== Stathmin (STMN1) in Gallus gallus ==

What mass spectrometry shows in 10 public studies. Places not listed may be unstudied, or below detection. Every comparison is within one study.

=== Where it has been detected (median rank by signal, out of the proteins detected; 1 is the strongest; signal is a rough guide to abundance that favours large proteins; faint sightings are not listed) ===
brain	#13 of 6300 (1 study)
chondrogenic micromass culture	#61 of 5900 (1 study)
midbrain	#62 of 5800 (1 study)
skeletal muscle	#36 of 1000 (1 study)
bursa of Fabricius (Gallus gallus with Reticuloendotheliosis virus)	#390 of 5600 (1 study)
embryonic fibroblasts	#410 of 2300 (1 study)
DT40 cells	#910 of 5100 (2 studies, 440 to 1400)
liver	#1000 of 3300 (2 studies, 290 to 1800)

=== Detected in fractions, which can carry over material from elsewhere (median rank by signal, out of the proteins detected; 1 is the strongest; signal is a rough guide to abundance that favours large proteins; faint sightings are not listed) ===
DT40 cells, chromatin	#800 of 4200 (1 study)

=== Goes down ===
chondrogenic micromass cultures from chicken embryonic limb bud chondroprogenitor cells | day 15 vs day 1 of chondrogenic culture | 13-fold (n=3)
chondrogenic micromass cultures from chicken embryonic limb bud chondroprogenitor cells | day 6 vs day 1 of chondrogenic culture | 5.3-fold (n=3)

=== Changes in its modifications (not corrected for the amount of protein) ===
S16 phosphorylation (P31395): chicken embryos (blastoderm) | cold storage at 16 °C for 1 day vs fresh | 1.6-fold lower (n=3)
S16 phosphorylation (P31395): chicken embryos (blastoderm) | diapause (cold storage at 16 °C for about a week) vs fresh | 1.5-fold lower (n=3)
S38 phosphorylation (P31395): chicken embryos (blastoderm) | cold storage at 16 °C for 1 day vs fresh | 1.4-fold lower (n=3)
S38 phosphorylation (P31395): chicken embryos (blastoderm) | diapause (cold storage at 16 °C for about a week) vs fresh | 1.3-fold lower (n=3)
S38 phosphorylation (P31395): chicken embryos (blastoderm) | 4 h incubation at 37.8 °C vs diapause | 1.4-fold higher (n=3)
S63 phosphorylation (P31395): chicken embryos (blastoderm) | cold storage at 16 °C for 1 day vs fresh | 1.4-fold lower (n=3)
T147 phosphorylation (P31395): chicken embryos (blastoderm) | cold storage at 16 °C for 1 day vs fresh | 1.7-fold lower (n=3)
T147 phosphorylation (P31395): chicken embryos (blastoderm) | diapause (cold storage at 16 °C for about a week) vs fresh | 2.1-fold lower (n=3)